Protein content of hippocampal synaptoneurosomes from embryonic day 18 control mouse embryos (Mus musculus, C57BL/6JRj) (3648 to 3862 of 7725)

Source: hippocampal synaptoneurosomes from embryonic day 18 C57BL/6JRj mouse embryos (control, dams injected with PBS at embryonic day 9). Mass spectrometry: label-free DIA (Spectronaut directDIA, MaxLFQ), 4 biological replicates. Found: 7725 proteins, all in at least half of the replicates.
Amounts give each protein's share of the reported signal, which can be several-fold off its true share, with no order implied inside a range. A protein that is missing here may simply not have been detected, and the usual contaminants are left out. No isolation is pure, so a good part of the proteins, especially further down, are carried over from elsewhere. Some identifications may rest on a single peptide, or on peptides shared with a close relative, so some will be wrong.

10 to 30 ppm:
Abcc1 [O35379]; known location: cell membrane and basolateral cell membrane
Abcd1 [P48410]; known location: peroxisome and mitochondrion
Abhd13 [Q80UX8]; known location: membrane
Abhd17b [Q7M759]; known location: cell membrane and recycling endosome membrane
Alg11 [Q3TZM9]; known location: endoplasmic reticulum
Anapc4 [Q91W96]; known location: nucleus
Ankmy2 [Q3TPE9]; known location: cell projection and cilium
Anp32e [P97822]; known location: cytoplasm and nucleus
Arfip2 [Q8K221]; known location: Golgi
Arih1 [Q9Z1K5]; known location: cytoplasm and nucleus
Asic1 [Q6NXK8]; known location: cell membrane and postsynaptic cell membrane
Atp6v0a2 [P15920]; known location: cell membrane and endosome membrane
Atp6v0c [P63082]; known location: cytoplasmic vesicle and clathrin-coated vesicle membrane
Bcan [Q61361]; known location: secreted and extracellular space
Bckdk [O55028]; known location: mitochondrion
Bod1 [Q5SQY2]; known location: cytoplasm and cytoskeleton
Borcs7 [Q9CRC6]; known location: lysosome
Cables2 [Q8K3M5]
Cacna1c [Q01815]; known location: cell membrane and sarcolemma
Cacna1h [O88427]; known location: cell membrane
Carhsp1 [Q9CR86]; known location: cytoplasm and p-body
Cbs [Q91WT9]; known location: cytoplasm and nucleus
Ccdc167 [Q9D162]; known location: membrane
Ccdc93 [Q7TQK5]; known location: early endosome
Ccz1 [Q8C1Y8]; known location: lysosome
Celf3 [Q8CIN6]; known location: nucleus and cytoplasm
Chmp2b [Q8BJF9]; known location: cytoplasm and cytosol
Chst2 [Q80WV3]; known location: Golgi
Cip2a [Q8BWY9]; known location: cytoplasm and chromosome
Cnbp [P53996]; known location: nucleus and cytoplasm
Cnih4 [Q9CX13]; known location: membrane and endoplasmic reticulum
Crip2 [Q9DCT8]
Crot [Q9DC50]; known location: peroxisome
Cryzl1 [Q921W4]; known location: early endosome
Cryzl2 [Q3UNZ8]
Csrp2 [P97314]; known location: nucleus
Ctps2 [P70303]
Ctu2 [Q3U308]; known location: cytoplasm
Cyp46a1 [Q9WVK8]; known location: endoplasmic reticulum and microsome membrane
Dcaf8 [Q8N7N5]; known location: nucleus and cytoplasm
Dcun1d1 [Q9QZ73]; known location: nucleus and cytoplasm
Ddi2 [A2ADY9]; known location: cytoplasm and cytosol
Ddx19a [Q61655]; known location: cytoplasm and nucleus
Dnmt1 [P13864]; known location: nucleus and cytoplasm
Dus3l [Q91XI1]
Edc3 [Q8K2D3]; known location: cytoplasm and p-body
Efna2 [P52801]; known location: cell membrane
Eif4ebp2 [P70445]; known location: cytoplasm and nucleus
Eif4enif1 [Q9EST3]; known location: cytoplasm and nucleus
Eln [P54320]; known location: secreted and extracellular space
Eps8 [Q08509]; known location: cytoplasm and cell cortex
Exosc9 [Q9JHI7]; known location: cytoplasm and nucleus
Fam114a2 [Q8VE88]
Fam193b [Q3U2K0]; known location: cytoplasm and nucleus
Fbxo22 [Q78JE5]; known location: cytoplasm and myofibril
Fbxw11 [Q5SRY7]; known location: cytoplasm and nucleus
Fcho1 [Q8K285]; known location: membrane and clathrin-coated pit
Fen1 [P39749]; known location: nucleus and nucleolus
Fhip2a [Q8CDM8]
Fndc3a [Q8BX90]; known location: Golgi
Gabarapl1 [Q8R3R8]; known location: cytoplasmic vesicle and autophagosome
Galnt16 [Q9JJ61]; known location: Golgi
Gclm [O09172]
Gdpd2 [Q9ESM6]; known location: cell membrane and cytoplasm
Glmn [Q8BZM1]
Gmppb [Q8BTZ7]; known location: cytoplasm
Gnptg [Q6S5C2]; known location: secreted and Golgi
Golm1 [Q91XA2]; known location: Golgi
Gpx4 [O70325]; known location: mitochondrion and cytoplasm
Grip1 [Q925T6]; known location: membrane and cytoplasmic vesicle
Gstm1 [P10649]; known location: cytoplasm
Gys1 [Q9Z1E4]
H1-3 [P43277]; known location: nucleus and chromosome
Hcn4 [O70507]; known location: cell membrane
Hdhd3 [Q9CYW4]
Hipk2 [Q9QZR5]; known location: nucleus and pml body
Hnrnpa0 [Q9CX86]; known location: nucleus
Hnrnpll [Q921F4]
Hspa1b/Hspa1a [P17879]; known location: cytoplasm and cytoskeleton
Hycc1 [Q6P9N1]; known location: cytoplasm and cytosol
Ilk [O55222]; known location: cell junction and focal adhesion
Ilvbl [Q8BU33]; known location: endoplasmic reticulum
Inpp5k [Q8C5L6]; known location: endoplasmic reticulum and cytoplasm
Jpt2 [Q6PGH2]; known location: cytoplasm and nucleus
Kcnip1 [Q9JJ57]; known location: cell membrane and cytoplasm
Khdrbs3 [Q9R226]; known location: nucleus
Lipt1 [Q8VCM4]; known location: mitochondrion
Lpar1 [P61793]; known location: cell surface and cell membrane
Lrp4 [Q8VI56]; known location: cell membrane
Lrrc34 [Q9DAM1]; known location: nucleus and nucleolus
Lrrc49 [Q91YK0]; known location: cytoplasm and cytoskeleton
Lrrn1 [Q61809]; known location: membrane
Lsg1 [Q3UM18]; known location: cytoplasm and endoplasmic reticulum
Lsm12 [Q9D0R8]; known location: cytoplasm
Lsm6 [P62313]; known location: cytoplasm and nucleus
Lzts1 [P60853]; known location: cytoplasm and cell membrane
Macroh2a1 [Q9QZQ8]; known location: nucleus and chromosome
Maea [Q4VC33]; known location: cytoplasm and nucleus
Mapk8ip1 [Q9WVI9]; known location: cytoplasm and perinuclear region
Mat2b [Q99LB6]
Mdga2 [P60755]; known location: cell membrane
Met [P16056]; known location: membrane
Mgat1 [P27808]; known location: Golgi and cytoplasm
Mrgpre [Q91ZB7]; known location: cell membrane
Mul1 [Q8VCM5]; known location: mitochondrion and peroxisome
Naa25 [Q8BWZ3]; known location: cytoplasm
Ncapd2 [Q8K2Z4]; known location: nucleus and cytoplasm
Nipa1 [Q8BHK1]; known location: cell membrane and early endosome
Noa1 [Q9JJG9]; known location: mitochondrion
Nudcd1 [Q6PIP5]; known location: cytoplasm and nucleus
Nudcd2 [Q9CQ48]; known location: chromosome and centromere
Numb [Q9QZS3]; known location: cell membrane and endosome membrane
Nxt2/Nxt1 [Q3UNA4]; known location: nucleus and cytoplasm
Onecut3 [Q8K557]; known location: nucleus
Osbpl9 [A2A8Z1]; known location: late endosome membrane and Golgi
Pabpn1 [Q8CCS6]; known location: cytoplasm and nucleus
Pam [P97467]; known location: cytoplasmic vesicle and secretory vesicle membrane
Paqr8 [Q80ZE5]; known location: cell membrane
Pclo [Q9QYX7]; known location: presynaptic active zone
Pcyt1a [P49586]; known location: cytoplasm and cytosol
Pdcd5 [P56812]
Pdgfrb [P05622]; known location: cell membrane and cytoplasmic vesicle
Pdxdc1 [Q99K01]
Pdzd4 [Q9QY39]; known location: cytoplasm and cell cortex
Pecr [Q99MZ7]; known location: peroxisome
Pex2 [P55098]; known location: peroxisome
Phldb1 [Q6PDH0]
Pigk [Q9CXY9]; known location: endoplasmic reticulum
Pigx [Q99LV7]; known location: endoplasmic reticulum
Pitpnc1 [Q8K4R4]; known location: cytoplasm and nucleus
Pkn1 [P70268]; known location: cytoplasm and nucleus
Plbd2 [Q3TCN2]; known location: lysosome
Plin3 [Q9DBG5]; known location: lipid droplet and endosome membrane
Pnpla6 [Q3TRM4]; known location: endoplasmic reticulum
Pofut1 [Q91ZW2]; known location: endoplasmic reticulum
Poldip3 [Q8BG81]; known location: nucleus and cytoplasm
Ppp1r16a [Q923M0]; known location: cell membrane
Ppp6r2 [Q8R3Q2]; known location: cytoplasm
Pptc7 [Q6NVE9]; known location: mitochondrion
Prkcb [P68404]; known location: cytoplasm and nucleus
Pycr1 [Q922W5]; known location: mitochondrion
Rabggta [Q9JHK4]
Ralgps1 [A2AR50]; known location: cytoplasm and cell membrane
Rapgef4 [Q9EQZ6]; known location: cytoplasm and membrane
Rbfa [Q6P3B9]; known location: mitochondrion
Rbfox2 [Q8BP71]; known location: nucleus and cytoplasm
Rbm17 [Q8JZX4]; known location: nucleus
Rint1 [Q8BZ36]; known location: cytoplasm and endoplasmic reticulum
Rock1 [P70335]; known location: cytoplasm and cytoskeleton
Rragd [Q7TT45]; known location: cytoplasm and nucleus
Rundc3b [Q6PDC0]
Samd4b [Q80XS6]; known location: cytoplasm and nucleus
Scap [Q6GQT6]; known location: endoplasmic reticulum and Golgi
Sdcbp [O08992]; known location: cell junction and focal adhesion
Sdhaf3 [Q8BQU3]; known location: mitochondrion
Sdk1 [Q3UH53]; known location: cell membrane and synapse
Sfrp1 [Q8C4U3]; known location: secreted
Sft2d2 [Q8VD57]; known location: membrane
Slc25a30 [Q9CR58]; known location: mitochondrion
Slc25a42 [Q8R0Y8]; known location: mitochondrion
Slc38a10 [Q5I012]; known location: membrane
Slc4a7 [Q8BTY2]; known location: basolateral cell membrane and apical cell membrane
Slc6a9 [P28571]; known location: cell membrane
Slit3 [Q9WVB4]; known location: secreted
Smad2 [Q62432]; known location: cytoplasm and nucleus
Snap23 [O09044]; known location: cell membrane and synapse
Snrpf [P62307]; known location: cytoplasm and cytosol
Sp5 [Q9JHX2]; known location: nucleus
Spire1 [Q52KF3]; known location: cytoplasm and cytoskeleton
Srsf6 [Q3TWW8]; known location: nucleus
Sstr2 [P30875]; known location: cell membrane and cytoplasm
Stag2 [O35638]; known location: nucleus and chromosome
Stk32b [Q9JJX8]
Stox2 [Q499E5]
Stum [Q0VBF8]; known location: membrane
Stx16 [Q8BVI5]; known location: Golgi
Stx17 [Q9D0I4]; known location: endoplasmic reticulum and smooth endoplasmic reticulum membrane
Syn3 [Q8JZP2]; known location: cytoplasmic vesicle and secretory vesicle
Syngr2 [O55101]; known location: cytoplasmic vesicle membrane and cytoplasmic vesicle
Sypl1 [O09117]; known location: cytoplasmic vesicle membrane and melanosome
Taok2 [Q6ZQ29]; known location: cytoplasmic vesicle membrane and cytoplasm
Tcaf1 [Q8BNE1]; known location: cell membrane
Tecpr1 [Q80VP0]; known location: cytoplasmic vesicle and autophagosome membrane
Tgfb2 [P27090]; known location: secreted and extracellular space
Thumpd1 [Q99J36]
Tia1 [P52912]; known location: nucleus and cytoplasm
Timm22 [Q9CQ85]; known location: mitochondrion
Tln2 [Q71LX4]; known location: cytoplasm and cell junction
Tm2d2 [Q8R0I4]; known location: membrane
Tmem143 [Q8VD26]; known location: membrane
Tmem163 [Q8C996]; known location: cytoplasmic vesicle and secretory vesicle
Tmem237 [Q3V0J1]; known location: membrane and cell projection
Tmem69 [Q3KQJ0]; known location: membrane
Tnfrsf21 [Q9EPU5]; known location: cell membrane
Tpd52 [Q62393]
Tpp1 [O89023]; known location: lysosome and melanosome
Trappc12 [Q8K2L8]; known location: endoplasmic reticulum and nucleus
Tsc22d3 [Q9Z2S7]; known location: cytoplasm and nucleus
Tspan11 [Q9D1D1]; known location: membrane
Tspan14 [Q8QZY6]; known location: cell membrane
Tyw1 [Q8BJM7]
Uchl3 [Q9JKB1]; known location: cytoplasm
Uqcr11 [Q9CPX8]; known location: mitochondrion
Usp22 [Q5DU02]; known location: nucleus and cytoplasm
Usp39 [Q3TIX9]; known location: nucleus
Vegfa [Q00731]; known location: cytoplasm and nucleus
Vps35l [Q8BWQ6]; known location: membrane and endosome
Vps37d [Q810I0]; known location: late endosome membrane
Wasf2 [Q8BH43]; known location: cytoplasm and cytoskeleton
Wdr82 [Q8BFQ4]; known location: nucleus and chromosome
Wwc1 [Q5SXA9]; known location: cytoplasm and perinuclear region
Wwp2 [Q9DBH0]; known location: nucleus
Ythdf1 [P59326]; known location: cytoplasm and p-body
Zfyve1 [Q810J8]; known location: Golgi and endoplasmic reticulum
Zyx [Q62523]; known location: cytoplasm and cytoskeleton